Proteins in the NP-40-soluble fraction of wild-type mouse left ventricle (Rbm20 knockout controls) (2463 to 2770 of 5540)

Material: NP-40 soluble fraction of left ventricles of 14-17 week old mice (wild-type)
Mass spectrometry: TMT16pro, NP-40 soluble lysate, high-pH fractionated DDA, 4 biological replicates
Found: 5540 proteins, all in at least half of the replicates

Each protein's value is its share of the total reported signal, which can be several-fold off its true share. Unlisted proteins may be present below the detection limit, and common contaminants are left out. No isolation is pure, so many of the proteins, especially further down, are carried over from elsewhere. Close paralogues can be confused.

2463. S100a13  42 ppm, known location: cytoplasm and secreted
2464. Dcaf7  42 ppm, known location: cytoplasm and nucleus
2465. Fgd5  42 ppm, known location: cytoplasm and cytoskeleton
2466. Mrpl4  42 ppm, known location: mitochondrion
2467. Mrpl12  42 ppm, known location: mitochondrion
2468. Rprd2  42 ppm
2469. Mul1  42 ppm, known location: mitochondrion and peroxisome
2470. Bcas3  42 ppm, known location: nucleus and cytoplasm
2471. Tbcd  42 ppm, known location: cell junction and tight junction
2472. Ppip5k1  42 ppm, known location: cytoplasm and cytosol
2473. Nbas  42 ppm
2474. Kyat1  42 ppm, known location: cytoplasm and cytosol
2475. Tmem38a  42 ppm, known location: sarcoplasmic reticulum membrane and nucleus
2476. Ankhd1  42 ppm
2477. Kdm3b  42 ppm, known location: nucleus
2478. Dctn2  42 ppm, known location: cytoplasm and cytoskeleton
2479. Zranb2  42 ppm, known location: nucleus
2480. Snw1  41 ppm, known location: nucleus
2481. Etfrf1  41 ppm, known location: mitochondrion
2482. Ccdc22  41 ppm, known location: endosome and cytoplasm
2483. Tmem30a  41 ppm, known location: membrane and cell membrane
2484. Mettl17  41 ppm, known location: mitochondrion
2485. Tmx3  41 ppm, known location: endoplasmic reticulum
2486. Alox12  41 ppm, known location: cytoplasm and cytosol
2487. Hibadh  41 ppm, known location: mitochondrion
2488. Serpinf1  41 ppm, known location: secreted and melanosome
2489. Atp1b3  41 ppm, known location: apical cell membrane and basolateral cell membrane
2490. Kif16b  41 ppm, known location: cytoplasm and cytoskeleton
2491. Arfgap3  41 ppm, known location: cytoplasm and Golgi
2492. Lrrc59  41 ppm, known location: microsome membrane and endoplasmic reticulum
2493. Memo1  41 ppm
2494. Epm2aip1  41 ppm, known location: endoplasmic reticulum
2495. Ptpn9  41 ppm, known location: cytoplasm
2496. Copz1  41 ppm, known location: cytoplasm and Golgi
2497. Cox5a  41 ppm, known location: mitochondrion
2498. Chid1  41 ppm, known location: secreted and lysosome
2499. Abcd3  41 ppm, known location: peroxisome
2500. Prpf31  41 ppm, known location: nucleus and cajal body
2501. Cops5  41 ppm, known location: cytoplasm and cytosol
2502. Pygl  41 ppm, known location: cytoplasm and cytosol
2503. Crk  41 ppm, known location: cytoplasm and cell membrane
2504. Dpep1  41 ppm, known location: apical cell membrane and cell projection
2505. Tcf25  41 ppm, known location: nucleus and cytoplasm
2506. Dock9  41 ppm, known location: endomembrane system
2507. Nrp1  40 ppm, known location: mitochondrion and cell membrane
2508. Armc8  40 ppm, known location: nucleus and cytoplasm
2509. Uba6  40 ppm
2510. Cpe  40 ppm, known location: cytoplasmic vesicle and secretory vesicle
2511. Rexo2  40 ppm, known location: mitochondrion and cytoplasm
2512. Pecr  40 ppm, known location: peroxisome
2513. Sart1  40 ppm, known location: nucleus
2514. Pofut2  40 ppm, known location: endoplasmic reticulum and Golgi
2515. Ogfr  40 ppm, known location: cytoplasm and nucleus
2516. Hectd3  40 ppm, known location: cytoplasm and perinuclear region
2517. Riok3  40 ppm, known location: cytoplasm
2518. Tbcc  40 ppm, known location: cytoplasm
2519. Vcan  40 ppm, known location: secreted and extracellular space
2520. Diaph1  40 ppm, known location: cell membrane and cell projection
2521. Thyn1  40 ppm, known location: nucleus
2522. Mrps16  40 ppm, known location: mitochondrion
2523. Trappc12  40 ppm, known location: endoplasmic reticulum and nucleus
2524. Prune1  40 ppm, known location: cytoplasm and nucleus
2525. Rel  40 ppm, known location: nucleus
2526. Eif2d  40 ppm, known location: cytoplasm
2527. C1s1  40 ppm, known location: secreted and cell surface
2528. Ints1  40 ppm, known location: nucleus
2529. Smu1  40 ppm, known location: cytoplasm and nucleus
2530. Mrpl47  40 ppm, known location: mitochondrion
2531. Serpina3m  40 ppm, known location: secreted
2532. Ndufaf5  40 ppm, known location: mitochondrion
2533. Asap2  40 ppm, known location: cytoplasm and Golgi
2534. Fbxo22  40 ppm, known location: cytoplasm and myofibril
2535. Tcea3  40 ppm, known location: nucleus
2536. Bag2  40 ppm
2537. Ubac1  40 ppm, known location: cytoplasm
2538. Nup205  40 ppm
2539. Rpia  40 ppm
2540. Txlng  40 ppm, known location: nucleus and cytoplasm
2541. Cbx1  40 ppm, known location: nucleus
2542. Ptpn12  40 ppm, known location: cytoplasm and cell junction
2543. Seh1l  40 ppm, known location: chromosome and centromere
2544. Mtnd4  40 ppm, known location: mitochondrion
2545. Ppp6r3  40 ppm, known location: cytoplasm and nucleus
2546. Cherp  40 ppm, known location: cytoplasm and perinuclear region
2547. Rprd1b  40 ppm, known location: nucleus
2548. Aprt  39 ppm, known location: cytoplasm
2549. Ca1  39 ppm, known location: cytoplasm
2550. Hmgn3  39 ppm, known location: nucleus
2551. Gkap1  39 ppm, known location: Golgi
2552. Nrdc  39 ppm, known location: mitochondrion and cell projection
2553. Golph3  39 ppm, known location: Golgi and mitochondrion
2554. Ddhd2  39 ppm, known location: cytoplasm and cytosol
2555. Ttc19  39 ppm, known location: mitochondrion
2556. Plrg1  39 ppm, known location: nucleus
2557. Cnpy3  39 ppm, known location: endoplasmic reticulum
2558. Alox5  39 ppm, known location: cytoplasm and nucleus
2559. Dnajc5  39 ppm, known location: cytoplasm and cytosol
2560. Tigar  39 ppm, known location: cytoplasm and nucleus
2561. Akap6  39 ppm
2562. Synpo2  39 ppm, known location: nucleus and cytoplasm
2563. Lman2  39 ppm, known location: Golgi
2564. Dimt1  39 ppm, known location: nucleus and nucleoplasm
2565. Znf512  39 ppm, known location: nucleus
2566. Gucy1a1  39 ppm, known location: cytoplasm
2567. Fah  39 ppm
2568. Emc2  39 ppm, known location: endoplasmic reticulum
2569. Cd151  39 ppm, known location: cell membrane
2570. Sirt3  39 ppm, known location: mitochondrion and cytoplasm
2571. Mrpl41  39 ppm, known location: mitochondrion
2572. Wdr82  39 ppm, known location: nucleus and chromosome
2573. Ptgfrn  39 ppm, known location: endoplasmic reticulum and Golgi
2574. Atp6v0a1  39 ppm, known location: cytoplasmic vesicle and clathrin-coated vesicle membrane
2575. Galk2  39 ppm
2576. Lum  39 ppm, known location: secreted and extracellular space
2577. Tubb2a  39 ppm, known location: cytoplasm and cytoskeleton
2578. Isyna1  39 ppm, known location: cytoplasm
2579. Vps45  38 ppm, known location: Golgi and endosome membrane
2580. Arfip1  38 ppm, known location: Golgi
2581. Ciao3  38 ppm
2582. Prpf3  38 ppm, known location: nucleus
2583. Vps33b  38 ppm, known location: late endosome membrane and lysosome
2584. Casp6  38 ppm, known location: cytoplasm and nucleus
2585. Adck1  38 ppm, known location: mitochondrion
2586. Rab24  38 ppm, known location: cytoplasm and cytosol
2587. Hspa13  38 ppm, known location: microsome and endoplasmic reticulum
2588. Ppme1  38 ppm
2589. Nit1  38 ppm, known location: mitochondrion and cytoplasm
2590. Vcam1  38 ppm, known location: cell membrane and secreted
2591. Rapgef2  38 ppm, known location: cytoplasm and perinuclear region
2592. Kpna6  38 ppm, known location: cytoplasm
2593. Clic4  38 ppm, known location: cytoplasm and cytoskeleton
2594. Srpk1  38 ppm, known location: cytoplasm and nucleus
2595. Hsd17b12  38 ppm, known location: endoplasmic reticulum
2596. H2-K1  38 ppm, known location: membrane
2597. Wdsub1  38 ppm
2598. Dusp3  38 ppm, known location: nucleus and cytoplasm
2599. Rufy3  38 ppm, known location: cytoplasm and endomembrane system
2600. Fbl  38 ppm, known location: nucleus and nucleolus
2601. Osbpl3  38 ppm, known location: endoplasmic reticulum and cytoplasm
2602. Ndufaf6  38 ppm, known location: mitochondrion
2603. Cul7  38 ppm, known location: cytoplasm and cytoskeleton
2604. Rpl18  38 ppm, known location: cytoplasm and cytosol
2605. Upf2  38 ppm, known location: cytoplasm and perinuclear region
2606. Tmem109  38 ppm, known location: nucleus and endoplasmic reticulum
2607. Nop56  38 ppm, known location: nucleus and nucleolus
2608. Ric8a  38 ppm, known location: cytoplasm and cell cortex
2609. Mrps26  38 ppm, known location: mitochondrion
2610. Uckl1  38 ppm, known location: cytoplasm and nucleus
2611. Kdm1a  38 ppm, known location: nucleus and chromosome
2612. Nfic  38 ppm, known location: nucleus
2613. Igkv6-13  38 ppm
2614. Adhfe1  38 ppm, known location: mitochondrion
2615. Cog6  38 ppm, known location: Golgi
2616. Myh3  37 ppm, known location: cytoplasm and myofibril
2617. Wwp1  37 ppm, known location: cytoplasm and cell membrane
2618. Rab4b  37 ppm, known location: cell membrane and early endosome membrane
2619. Ythdc2  37 ppm, known location: cytoplasm and perinuclear region
2620. Tmem65  37 ppm, known location: cell membrane and mitochondrion
2621. Mms19  37 ppm, known location: nucleus and cytoplasm
2622. Dmpk  37 ppm, known location: sarcoplasmic reticulum membrane and cell membrane
2623. Prpf40a  37 ppm, known location: nucleus
2624. Clip2  37 ppm, known location: cytoplasm and cytoskeleton
2625. Pm20d2  37 ppm
2626. Ltn1  37 ppm, known location: cytoplasm and cytosol
2627. Mocs1  37 ppm
2628. Spon1  37 ppm, known location: secreted and extracellular space
2629. Nes  37 ppm
2630. Plpbp  37 ppm
2631. Ap2s1  37 ppm, known location: cell membrane and membrane
2632. Lrrc2  37 ppm
2633. Tut7  37 ppm, known location: cytoplasm
2634. Adnp  37 ppm, known location: nucleus and chromosome
2635. Sepsecs  37 ppm, known location: cytoplasm
2636. Acin1  37 ppm, known location: nucleus and nucleoplasm
2637. Mybpc2  37 ppm
2638. Necap1  37 ppm, known location: cytoplasmic vesicle and clathrin-coated vesicle membrane
2639. Chmp7  37 ppm, known location: cytoplasm and nucleus
2640. Ankrd28  37 ppm, known location: nucleus and nucleoplasm
2641. Rbm5  37 ppm, known location: nucleus
2642. Ppm1j  37 ppm
2643. Uba5  37 ppm, known location: cytoplasm and nucleus
2644. Rcc1l  37 ppm, known location: mitochondrion
2645. Fhod1  37 ppm, known location: cytoplasm and cytosol
2646. Arrb1  37 ppm, known location: cytoplasm and nucleus
2647. Pttg1ip  36 ppm, known location: cell membrane and cytoplasm
2648. Atxn10  36 ppm, known location: cytoplasm and perinuclear region
2649. Dnajb6  36 ppm, known location: cytoplasm and perinuclear region
2650. Myl10  36 ppm
2651. Stau1  36 ppm, known location: cytoplasm and rough endoplasmic reticulum
2652. Tnfaip8  36 ppm, known location: cytoplasm
2653. Tubb5  36 ppm, known location: cytoplasm and cytoskeleton
2654. Anapc7  36 ppm, known location: cytoplasm and cytoskeleton
2655. Cog4  36 ppm, known location: cytoplasm and cytosol
2656. Rnf31  36 ppm, known location: cytoplasm
2657. Nkiras2  36 ppm, known location: cytoplasm
2658. Pcmtd1  36 ppm, known location: cytoplasm and membrane
2659. Fry  36 ppm, known location: cytoplasm and cytoskeleton
2660. Arid1a  36 ppm, known location: nucleus
2661. Map4k5  36 ppm, known location: cytoplasm
2662. Oxr1  36 ppm, known location: mitochondrion and nucleus
2663. Frmd8  36 ppm, known location: cytoplasm and cytosol
2664. Pcid2  36 ppm, known location: cytoplasm and nucleus
2665. Dtymk  36 ppm
2666. Mogs  36 ppm, known location: endoplasmic reticulum
2667. Hhatl  36 ppm, known location: endoplasmic reticulum
2668. Mtx1  36 ppm, known location: mitochondrion
2669. Entpd5  36 ppm, known location: endoplasmic reticulum and secreted
2670. Cyp20a1  36 ppm, known location: membrane
2671. Itgb1bp2  36 ppm
2672. Rab3a  36 ppm, known location: cytoplasm and cytosol
2673. Grb2  36 ppm, known location: nucleus and cytoplasm
2674. Prph  36 ppm, known location: cytoplasm and cytoskeleton
2675. S100a11  36 ppm, known location: cytoplasm and nucleus
2676. Tmem63b  36 ppm, known location: cell membrane and endoplasmic reticulum
2677. Iscu  36 ppm, known location: mitochondrion
2678. Mapk12  36 ppm, known location: cytoplasm and nucleus
2679. Dapk1  36 ppm
2680. Bod1l  36 ppm, known location: chromosome
2681. Itpa  35 ppm, known location: cytoplasm
2682. Hspb3  35 ppm, known location: cytoplasm and nucleus
2683. Rraga  35 ppm, known location: cytoplasm and nucleus
2684. Eloc  35 ppm, known location: nucleus
2685. Hspb7  35 ppm, known location: cytoplasm and nucleus
2686. Ythdf2  35 ppm, known location: cytoplasm and cytosol
2687. Ighv1-76  35 ppm
2688. Rabgef1  35 ppm, known location: cytoplasm and early endosome
2689. Atp5f1d  35 ppm, known location: mitochondrion
2690. Scyl2  35 ppm, known location: cytoplasmic vesicle and clathrin-coated vesicle
2691. Rab3ip  35 ppm, known location: cytoplasm and nucleus
2692. Spast  35 ppm, known location: membrane and endoplasmic reticulum
2693. Ndufb7  35 ppm, known location: mitochondrion
2694. Nfkb1  35 ppm, known location: cytoplasm and nucleus
2695. Mapkapk3  35 ppm, known location: nucleus and cytoplasm
2696. Col1a1  35 ppm, known location: secreted and extracellular space
2697. Rad50  35 ppm, known location: nucleus and chromosome
2698. Gstm7  35 ppm, known location: cytoplasm
2699. Mpdz  35 ppm, known location: cell membrane and apical cell membrane
2700. Zfand1  35 ppm, known location: cytoplasm and stress granule
2701. Morf4l1  35 ppm, known location: nucleus
2702. Comt  35 ppm, known location: cytoplasm and cell membrane
2703. Tmed7  35 ppm
2704. Abcd1  35 ppm, known location: peroxisome and mitochondrion
2705. Selenoo  34 ppm, known location: mitochondrion
2706. Uchl5  34 ppm, known location: cytoplasm and nucleus
2707. Abhd5  34 ppm, known location: cytoplasm and lipid droplet
2708. Yme1l1  34 ppm, known location: mitochondrion
2709. C4bpa  34 ppm, known location: secreted
2710. Smpd1  34 ppm, known location: lysosome and lipid droplet
2711. Sgpl1  34 ppm, known location: endoplasmic reticulum
2712. Ints12  34 ppm, known location: nucleus
2713. Ndufb9  34 ppm, known location: mitochondrion
2714. Itga5  34 ppm, known location: cell membrane and cell junction
2715. Psme3  34 ppm, known location: nucleus and cytoplasm
2716. Micu1  34 ppm, known location: mitochondrion
2717. Nbeal1  34 ppm
2718. Ankzf1  34 ppm, known location: cytoplasm
2719. Recql  34 ppm, known location: nucleus
2720. Rbm15  34 ppm, known location: nucleus and nucleoplasm
2721. Ndufs5  34 ppm, known location: mitochondrion
2722. Mfge8  34 ppm, known location: membrane and secreted
2723. Cnot4  34 ppm, known location: cytoplasm and nucleus
2724. Scamp2  34 ppm, known location: Golgi and recycling endosome membrane
2725. Pip5k1a  34 ppm, known location: cell membrane and cytoplasm
2726. Slc25a31  34 ppm, known location: mitochondrion and membrane
2727. Nfia  34 ppm, known location: nucleus
2728. Slc27a4  34 ppm, known location: endoplasmic reticulum
2729. Prrc2a  34 ppm, known location: cytoplasm and nucleus
2730. Hspb2  34 ppm, known location: cytoplasm and nucleus
2731. Cops6  34 ppm, known location: cytoplasm and nucleus
2732. Trappc6b  34 ppm, known location: Golgi and endoplasmic reticulum
2733. Dab2ip  34 ppm, known location: cytoplasm and cell membrane
2734. Ccdc43  34 ppm
2735. Stt3a  34 ppm, known location: endoplasmic reticulum
2736. Dctn6  34 ppm, known location: cytoplasm and cytoskeleton
2737. Uqcr10  34 ppm, known location: mitochondrion
2738. Setd7  34 ppm, known location: nucleus and chromosome
2739. Snrpd2  34 ppm, known location: cytoplasm and cytosol
2740. Atg7  34 ppm, known location: cytoplasm and preautophagosomal structure
2741. Rabl6  34 ppm, known location: nucleus and cytoplasm
2742. Fam114a2  34 ppm
2743. Fubp3  34 ppm
2744. Cryl1  34 ppm, known location: cytoplasm
2745. Uncharacterized protein FLJ45252 homolog (Q6PIU9)  34 ppm
2746. Uap1l1  34 ppm
2747. Pithd1  34 ppm, known location: cytoplasm
2748. Atxn2l  34 ppm, known location: membrane and cytoplasm
2749. Lrrc40  34 ppm
2750. Masp1  34 ppm, known location: secreted
2751. Inpp4b  34 ppm
2752. Rps6ka4  33 ppm, known location: nucleus
2753. Chkb  33 ppm
2754. Mrps11  33 ppm, known location: mitochondrion
2755. Pik3r4  33 ppm, known location: late endosome and cytoplasmic vesicle
2756. Ocrl  33 ppm, known location: cytoplasmic vesicle and phagosome membrane
2757. Mgst3  33 ppm, known location: mitochondrion
2758. Tnnc1  33 ppm
2759. Nedd4l  33 ppm, known location: cytoplasm and Golgi
2760. Trim7  33 ppm, known location: nucleus and cytoplasm
2761. Nop16  33 ppm, known location: nucleus and nucleolus
2762. Rgs6  33 ppm, known location: cytoplasm and cytosol
2763. Txnip  33 ppm, known location: cytoplasm
2764. Clpp  33 ppm, known location: mitochondrion
2765. Vps41  33 ppm, known location: endosome membrane and late endosome membrane
2766. Prkcd  33 ppm, known location: cytoplasm and perinuclear region
2767. Hif1an  33 ppm, known location: nucleus and cytoplasm
2768. Myd88  33 ppm, known location: cytoplasm and nucleus
2769. Romo1  33 ppm, known location: mitochondrion
2770. Gpihbp1  33 ppm, known location: apical cell membrane and basolateral cell membrane